== Homo sapiens ADARB2 (Double-stranded RNA-specific editase B2) ==

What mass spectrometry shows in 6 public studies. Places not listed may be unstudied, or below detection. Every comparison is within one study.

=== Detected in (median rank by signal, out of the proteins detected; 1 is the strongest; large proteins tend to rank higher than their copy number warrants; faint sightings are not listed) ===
• SEM cells [no. 3100 of 8100 (1 study)]
• TT cells [no. 4500 of 8100 (1 study)]

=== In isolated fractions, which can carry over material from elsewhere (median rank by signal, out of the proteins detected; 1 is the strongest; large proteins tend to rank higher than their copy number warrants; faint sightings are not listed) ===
• angular gyrus, sarkosyl-insoluble fraction [no. 1900 of 7500 (1 study)]

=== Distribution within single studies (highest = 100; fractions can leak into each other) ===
• TT cells 100, COR-L24 cells 23

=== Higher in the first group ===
• day 4 vs day 0 of neuronal differentiation, in H9 human embryonic stem cells differentiating into induced neurons by NGN2 induction: 2.9x (n=2)
• day 6 vs day 0 of neuronal differentiation, in H9 human embryonic stem cells differentiating into induced neurons by NGN2 induction: 3.9x (n=2)
• day 8 vs day 0 of neuronal differentiation, in H9 human embryonic stem cells differentiating into induced neurons by NGN2 induction: 3.4x (n=2)
• day 10 vs day 0 of neuronal differentiation, in H9 human embryonic stem cells differentiating into induced neurons by NGN2 induction: 5.3x (n=2)
• day 12 vs day 0 of neuronal differentiation, in H9 human embryonic stem cells differentiating into induced neurons by NGN2 induction: 5.1x (n=2)
• day 7 of neuronal induction vs undifferentiated iPSCs, in human iPSC-derived cells carrying doxycycline-inducible NGN2, cultured feeder-free: quantified only in Day 7 neurons (n=3)

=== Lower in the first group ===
• heat shock vs control, in crude chromatin fraction of human HEK293 cells: 2.4x (n=3)
• heat shock followed by recovery vs control, in crude chromatin fraction of human HEK293 cells: 1.7x (n=3)
• day 1 vs day 0 of neuronal differentiation, in H9 human embryonic stem cells differentiating into induced neurons by NGN2 induction: 1.5x (n=2)
• day 2 vs day 0 of neuronal differentiation, in H9 human embryonic stem cells differentiating into induced neurons by NGN2 induction: 1.4x (n=2)